# Dynactin 4, p62 subunit (DCTN4-p62) in Drosophila melanogaster [Q7K130]

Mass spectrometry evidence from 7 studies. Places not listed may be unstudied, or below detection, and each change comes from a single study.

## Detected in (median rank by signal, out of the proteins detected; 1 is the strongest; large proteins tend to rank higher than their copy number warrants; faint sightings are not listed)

S2R+ cells; rank 2000 of 4200 (1 study)
head; rank 2700 of 5800 (2 studies, 2500 to 2800)
larva; rank 2600 of 5100 (2 studies, 2300 to 2900)
prepupa; rank 3300 of 6900 (1 study)
testis; rank 3500 of 5700 (1 study)

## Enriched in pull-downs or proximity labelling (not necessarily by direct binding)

cytosolic V5-TurboID vs lacZ without TurboID, in NeutrAvidin pull-downs of biotinylated proteins from fat body of Drosophila melanogaster larvae 6 h after wing imaginal disc ablation: quantified only in cytosolic V5-TurboID (n=3)